**Phosphoethanolamine transferase OpgE (opgE) in Escherichia coli [P75785]**

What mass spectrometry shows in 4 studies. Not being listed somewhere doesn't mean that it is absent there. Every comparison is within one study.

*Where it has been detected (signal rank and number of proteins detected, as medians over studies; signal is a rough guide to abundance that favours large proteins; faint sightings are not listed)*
• cultured cells (Escherichia coli with Escherichia virus T7): #1200 of 2700 (1 study)
• cultured cells: #1600 of 2400 (1 study)

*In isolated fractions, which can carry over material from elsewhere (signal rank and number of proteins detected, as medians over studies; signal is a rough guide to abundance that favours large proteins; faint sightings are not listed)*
• cultured cells, membrane vesicles, gradient fraction 4: #400 of 2000 (1 study)
• cultured cells, membrane vesicles, gradient fraction 3: #370 of 1600 (1 study)
• cultured cells, membrane vesicles, gradient fraction 5: #420 of 2000 (1 study)
• cultured cells, membrane vesicles, gradient fraction 6: #510 of 2000 (1 study)
• cultured cells, membranes: #510 of 2000 (1 study)
• cultured cells, membrane vesicles, gradient fraction 7: #550 of 2000 (1 study)

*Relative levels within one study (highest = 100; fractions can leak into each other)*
• fractions of cultured cells: membrane vesicles, gradient fraction 4 100, membrane vesicles, gradient fraction 3 91, membrane vesicles, gradient fraction 5 86, membrane vesicles, gradient fraction 6 65, down to membrane vesicles 39

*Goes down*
• 5x rnpA49 amplification vs rnpA49 parent, both at 40 C [Escherichia coli K-12 MG1655 cultures]: 1.5-fold (n=2)